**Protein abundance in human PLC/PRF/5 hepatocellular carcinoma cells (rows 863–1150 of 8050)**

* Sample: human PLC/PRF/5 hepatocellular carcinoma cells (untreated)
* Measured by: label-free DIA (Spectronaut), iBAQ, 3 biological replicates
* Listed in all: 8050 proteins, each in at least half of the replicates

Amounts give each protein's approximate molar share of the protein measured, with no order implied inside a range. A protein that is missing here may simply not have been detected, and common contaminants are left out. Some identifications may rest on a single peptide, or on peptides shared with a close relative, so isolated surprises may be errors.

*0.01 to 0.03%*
gene	protein_name
ABCB6	ATP-binding cassette sub-family B member 6
ABCD3	ATP-binding cassette sub-family D member 3
ADI1	Acireductone dioxygenase
ADSL	Adenylosuccinate lyase
ADSS2	Adenylosuccinate synthetase isozyme 2
AIMP1	Aminoacyl tRNA synthase complex-interacting multifunctional protein 1
AIMP2	Aminoacyl tRNA synthase complex-interacting multifunctional protein 2
AKR7A2	Aflatoxin B1 aldehyde reductase member 2
AP2B1	AP-2 complex subunit beta
AP2S1	AP-2 complex subunit sigma
APEH	Acylamino-acid-releasing enzyme
API5	Apoptosis inhibitor 5
APMAP	Adipocyte plasma membrane-associated protein
APOO	MICOS complex subunit MIC26
ARHGAP1	Rho GTPase-activating protein 1
ARL8A	ADP-ribosylation factor-like protein 8A
ARPC1B	Actin-related protein 2/3 complex subunit 1B
ARPC2	Actin-related protein 2/3 complex subunit 2
ARPP19	cAMP-regulated phosphoprotein 19
ATP5PB	ATP synthase peripheral stalk subunit b, mitochondrial
BCCIP	BRCA2 and CDKN1A-interacting protein
BOP1	Ribosome biogenesis protein BOP1
BPNT1	3'(2'),5'-bisphosphate nucleotidase 1
CAD	Multifunctional protein CAD
CALD1	Caldesmon
CAPRIN1	Caprin-1
CARHSP1	Calcium-regulated heat-stable protein 1
CBS	Cystathionine beta-synthase
CCDC124	Coiled-coil domain-containing protein 124
CFL2	Cofilin-2
CHCHD3	MICOS complex subunit MIC19
CHMP4B	Charged multivesicular body protein 4b
CHMP5	Charged multivesicular body protein 5
CHTOP	Chromatin target of PRMT1 protein
CKB	Creatine kinase B-type
CLINT1	Clathrin interactor 1
COLGALT1	Procollagen galactosyltransferase 1
CPD	Carboxypeptidase D
CPT1A	Carnitine O-palmitoyltransferase 1, liver isoform
CSNK2A1	Casein kinase II subunit alpha
CSNK2B	Casein kinase II subunit beta
CTNNA1	Catenin alpha-1
CTSC	Dipeptidyl peptidase 1
CYB5R1	NADH-cytochrome b5 reductase 1
DCPS	m7GpppX diphosphatase
DCTN2	Dynactin subunit 2
DDB1	DNA damage-binding protein 1
DEK	Protein DEK
DHCR24	Delta(24)-sterol reductase
DHCR7	7-dehydrocholesterol reductase
DNAJA1	DnaJ homolog subfamily A member 1
DNAJB1	DnaJ homolog subfamily B member 1
DNAJB11	DnaJ homolog subfamily B member 11
DNAJC8	DnaJ homolog subfamily C member 8
DRG1	Developmentally-regulated GTP-binding protein 1
DUSP3	Dual specificity protein phosphatase 3
DYNLRB2	Dynein light chain roadblock-type 2
ECHDC1	Ethylmalonyl-CoA decarboxylase
ECI1	Enoyl-CoA delta isomerase 1, mitochondrial
ECI2	Enoyl-CoA delta isomerase 2
EIF3K	Eukaryotic translation initiation factor 3 subunit K
EIF4A2	Eukaryotic initiation factor 4A-II
EIF5B	Eukaryotic translation initiation factor 5B
EMG1	Ribosomal RNA small subunit methyltransferase NEP1
EML4	Echinoderm microtubule-associated protein-like 4
ERGIC1	Endoplasmic reticulum-Golgi intermediate compartment protein 1
ERH	Enhancer of rudimentary homolog
ESD	S-formylglutathione hydrolase
GALNT2	Polypeptide N-acetylgalactosaminyltransferase 2
GCHFR	GTP cyclohydrolase 1 feedback regulatory protein
GCN1	Stalled ribosome sensor GCN1
GEMIN2	Gem-associated protein 2
GGCT	Gamma-glutamylcyclotransferase
GMFB	Glia maturation factor beta
GNB2	Guanine nucleotide-binding protein G(I)/G(S)/G(T) subunit beta-2
GSPT1	Eukaryotic peptide chain release factor GTP-binding subunit ERF3A
GSTM3	Glutathione S-transferase Mu 3
GTF2I	General transcription factor II-I
GTPBP4	GTP-binding protein 4
H1-0	Histone H1.0
HACD3	Very-long-chain (3R)-3-hydroxyacyl-CoA dehydratase 3
HERC4	Probable E3 ubiquitin-protein ligase HERC4
HEXA	Beta-hexosaminidase subunit alpha
HGD	Homogentisate 1,2-dioxygenase
HINT2	Adenosine 5'-monophosphoramidase HINT2
HMGA2	High mobility group protein HMGI-C
HMGCS1	Hydroxymethylglutaryl-CoA synthase, cytoplasmic
HNRNPA0	Heterogeneous nuclear ribonucleoprotein A0
HNRNPUL2	Heterogeneous nuclear ribonucleoprotein U-like protein 2
HP1BP3	Heterochromatin protein 1-binding protein 3
HSPH1	Heat shock protein 105 kDa
HTATIP2	Protein HTATIP2
IARS2	Isoleucine--tRNA ligase, mitochondrial
IER3IP1	Immediate early response 3-interacting protein 1
IGF2BP3	Insulin-like growth factor 2 mRNA-binding protein 3
IL18	Interleukin-18
ISG15	Ubiquitin-like protein ISG15
KGD4	Alpha-ketoglutarate dehydrogenase component 4
KHSRP	Far upstream element-binding protein 2
KIF5B	Kinesin-1 heavy chain
KRAS	GTPase KRas
LARS1	Leucine--tRNA ligase, cytoplasmic
LBR	Delta(14)-sterol reductase LBR
LETM1	Mitochondrial proton/calcium exchanger protein
LLPH	Protein LLP homolog
LMNB1	Lamin-B1
LMNB2	Lamin-B2
LONP1	Lon protease homolog, mitochondrial
LRPAP1	Alpha-2-macroglobulin receptor-associated protein
LSM3	U6 snRNA-associated Sm-like protein LSm3
LSM4	U6 snRNA-associated Sm-like protein LSm4
LSM6	U6 snRNA-associated Sm-like protein LSm6
LUC7L2	Putative RNA-binding protein Luc7-like 2
MAGI3	Membrane-associated guanylate kinase, WW and PDZ domain-containing protein 3
MAP4	Microtubule-associated protein 4
MAT2B	Methionine adenosyltransferase 2 subunit beta
MCM5	DNA replication licensing factor MCM5
MCM7	DNA replication licensing factor MCM7
MGST1	Microsomal glutathione S-transferase 1
MGST3	Glutathione S-transferase 3, mitochondrial
MICOS13	MICOS complex subunit MIC13
MRPS34	Small ribosomal subunit protein mS34
MTCH2	Mitochondrial carrier homolog 2
NAA10	N-alpha-acetyltransferase 10
NAA15	N-alpha-acetyltransferase 15, NatA auxiliary subunit
NAA50	N-alpha-acetyltransferase 50
NDUFA13	NADH dehydrogenase [ubiquinone] 1 alpha subcomplex subunit 13
NDUFA8	NADH dehydrogenase [ubiquinone] 1 alpha subcomplex subunit 8
NDUFB10	NADH dehydrogenase [ubiquinone] 1 beta subcomplex subunit 10
NDUFS3	NADH dehydrogenase [ubiquinone] iron-sulfur protein 3, mitochondrial
NIT2	Omega-amidase NIT2
NMT1	Glycylpeptide N-tetradecanoyltransferase 1
NPC2	NPC intracellular cholesterol transporter 2
NPM3	Nucleoplasmin-3
NSF	Vesicle-fusing ATPase
NSFL1C	NSFL1 cofactor p47
NT5C2	Cytosolic purine 5'-nucleotidase
PAK2	Serine/threonine-protein kinase PAK 2
PCNP	PEST proteolytic signal-containing nuclear protein
PDLIM5	PDZ and LIM domain protein 5
PEA15	Astrocytic phosphoprotein PEA-15
PECR	Peroxisomal trans-2-enoyl-CoA reductase
PGP	Glycerol-3-phosphate phosphatase
PGRMC2	Membrane-associated progesterone receptor component 2
PHYH	Phytanoyl-CoA dioxygenase, peroxisomal
PMM2	Phosphomannomutase 2
PMVK	Phosphomevalonate kinase
PNP	Purine nucleoside phosphorylase
POLA1	DNA polymerase alpha catalytic subunit
PPIL1	Peptidyl-prolyl cis-trans isomerase-like 1
PPM1G	Protein phosphatase 1G
PPP1CA	Serine/threonine-protein phosphatase PP1-alpha catalytic subunit
PQBP1	Polyglutamine-binding protein 1
PRPS2	Ribose-phosphate pyrophosphokinase 2
PSMD1	26S proteasome non-ATPase regulatory subunit 1
PTMS	Parathymosin
PTRH2	Peptidyl-tRNA hydrolase 2, mitochondrial
PTRHD1	Putative peptidyl-tRNA hydrolase PTRHD1
QPRT	Nicotinate-nucleotide pyrophosphorylase [carboxylating]
RAB14	Ras-related protein Rab-14
RAB21	Ras-related protein Rab-21
RAD23B	UV excision repair protein RAD23 homolog B
RALY	RNA-binding protein Raly
RANGAP1	Ran GTPase-activating protein 1
RBM8A	RNA-binding protein 8A
RBX1	E3 ubiquitin-protein ligase RBX1
RER1	Protein RER1
RHEB	GTP-binding protein Rheb
RNPEP	Aminopeptidase B
RRBP1	Ribosome-binding protein 1
RRS1	Ribosome biogenesis regulatory protein homolog
RTN4	Reticulon-4
SAE1	SUMO-activating enzyme subunit 1
SARS1	Serine--tRNA ligase, cytoplasmic
SBDS	Ribosome maturation protein SBDS
SCP2	Sterol carrier protein 2
SCRN1	Secernin-1
SDSL	Serine dehydratase-like
SEC23IP	SEC23-interacting protein
SEC31A	Protein transport protein Sec31A
SEC63	Translocation protein SEC63 homolog
SEPTIN7	Septin-7
SF3A3	Splicing factor 3A subunit 3
SF3B1	Splicing factor 3B subunit 1
SF3B3	Splicing factor 3B subunit 3
SFXN1	Sideroflexin-1
SLC25A11	Mitochondrial 2-oxoglutarate/malate carrier protein
SLC2A3	Solute carrier family 2, facilitated glucose transporter member 3
SPCS2	Signal peptidase complex subunit 2
SPCS3	Signal peptidase complex subunit 3
SPR	Sepiapterin reductase
SRPRA	Signal recognition particle receptor subunit alpha
SSRP1	FACT complex subunit SSRP1
STT3A	Dolichyl-diphosphooligosaccharide--protein glycosyltransferase subunit STT3A
SUCLG1	Succinate--CoA ligase [ADP/GDP-forming] subunit alpha, mitochondrial
SULT1A1	Sulfotransferase 1A1
SUMF2	Inactive C-alpha-formylglycine-generating enzyme 2
SUMO1	Small ubiquitin-related modifier 1
TAX1BP3	Tax1-binding protein 3
TCEA1	Transcription elongation factor A protein 1
TECR	Very-long-chain enoyl-CoA reductase
TFAM	Transcription factor A, mitochondrial
TM9SF2	Transmembrane 9 superfamily member 2
TMED2	Transmembrane emp24 domain-containing protein 2
TMED5	Transmembrane emp24 domain-containing protein 5
TMED9	Transmembrane emp24 domain-containing protein 9
TMEM109	Voltage-gated monoatomic cation channel TMEM109
TMEM258	Dolichyl-diphosphooligosaccharide--protein glycosyltransferase subunit TMEM258
TOMM40	Mitochondrial import receptor subunit TOM40 homolog
TOP1	DNA topoisomerase 1
TP53I3	Quinone oxidoreductase PIG3
TPM3	Tropomyosin alpha-3 chain
TUBA4A	Tubulin alpha-4A chain
TWF2	Twinfilin-2
TXNRD1	Thioredoxin reductase 1, cytoplasmic
U2SURP	U2 snRNP-associated SURP motif-containing protein
UBXN1	UBX domain-containing protein 1
UCHL5	Ubiquitin carboxyl-terminal hydrolase isozyme L5
UQCRFS1	Cytochrome b-c1 complex subunit Rieske, mitochondrial
VAPB	Vesicle-associated membrane protein-associated protein B/C
XPNPEP1	Xaa-Pro aminopeptidase 1

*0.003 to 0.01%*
gene	description
ACOX1	Peroxisomal acyl-coenzyme A oxidase 1
ACTR1A	Alpha-centractin
AGPS	Alkyldihydroxyacetonephosphate synthase, peroxisomal
AIP	AH receptor-interacting protein
ANPEP	Aminopeptidase N
AP2M1	AP-2 complex subunit mu
ARPC5	Actin-related protein 2/3 complex subunit 5
ATG12	Ubiquitin-like protein ATG12
ATP5MJ	ATP synthase F(0) complex subunit j, mitochondrial
ATP6V1E1	V-type proton ATPase subunit E 1
B2M	Beta-2-microglobulin
BANF1	Barrier-to-autointegration factor
CCDC47	PAT complex subunit CCDC47
COMT	Catechol O-methyltransferase
CRKL	Crk-like protein
CTNND1	Catenin delta-1
DDX18	ATP-dependent RNA helicase DDX18
DDX6	Probable ATP-dependent RNA helicase DDX6
DENR	Density-regulated protein
EIF2A	Eukaryotic translation initiation factor 2A
ELOB	Elongin-B
GALK1	Galactokinase
GMPPB	Mannose-1-phosphate guanylyltransferase catalytic subunit beta
GORASP2	Golgi reassembly-stacking protein 2
IGFBP1	Insulin-like growth factor-binding protein 1
ISOC2	Isochorismatase domain-containing protein 2
LSM2	U6 snRNA-associated Sm-like protein LSm2
LSS	Lanosterol synthase
LYPLA1	Acyl-protein thioesterase 1
LYRM7	Complex III assembly factor LYRM7
MAP2K2	Dual specificity mitogen-activated protein kinase kinase 2
MCM3	DNA replication licensing factor MCM3
MCM4	DNA replication licensing factor MCM4
MPDU1	Mannose-P-dolichol utilization defect 1 protein
MRPS7	Small ribosomal subunit protein uS7m
MTDH	Protein LYRIC
MYO6	Unconventional myosin-VI
NDUFB4	NADH dehydrogenase [ubiquinone] 1 beta subcomplex subunit 4
NOP10	H/ACA ribonucleoprotein complex subunit 3
NOP58	Nucleolar protein 58
NSUN2	RNA cytosine C(5)-methyltransferase NSUN2
PABPN1	Polyadenylate-binding protein 2
PDXDC1	Pyridoxal-dependent decarboxylase domain-containing protein 1
PIN4	Peptidyl-prolyl cis-trans isomerase NIMA-interacting 4
PNPO	Pyridoxine-5'-phosphate oxidase
PSMD5	26S proteasome non-ATPase regulatory subunit 5
PSMG1	Proteasome assembly chaperone 1
PYCR2	Pyrroline-5-carboxylate reductase 2
PYM1	Partner of Y14 and mago
RCC2	Protein RCC2
SAP18	Histone deacetylase complex subunit SAP18
SDHA	Succinate dehydrogenase [ubiquinone] flavoprotein subunit, mitochondrial
SEC24C	Protein transport protein Sec24C
SEPHS1	Selenide, water dikinase 1
SF3A1	Splicing factor 3A subunit 1
SLC12A2	Solute carrier family 12 member 2
SLC25A1	Tricarboxylate transport protein, mitochondrial
SNRPC	U1 small nuclear ribonucleoprotein C
SNX2	Sorting nexin-2
SRI	Sorcin
SRP68	Signal recognition particle subunit SRP68
SRRT	Serrate RNA effector molecule homolog
SYNGR2	Synaptogyrin-2
TMX2	Thioredoxin-related transmembrane protein 2
TPP2	Tripeptidyl-peptidase 2
UCHL3	Ubiquitin carboxyl-terminal hydrolase isozyme L3
ZYX	Zyxin